LOC_Os11g36050, KE2 family protein, expressed in Oryza sativa

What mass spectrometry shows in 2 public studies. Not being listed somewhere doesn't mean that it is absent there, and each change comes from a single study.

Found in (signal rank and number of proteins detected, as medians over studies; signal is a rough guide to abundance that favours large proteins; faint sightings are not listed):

seedling  #1900 of 4200 (1 study)
shoot  #2100 of 4300 (1 study)
shoot (Oryza sativa with Rhizoctonia solani)  #2200 of 4300 (1 study)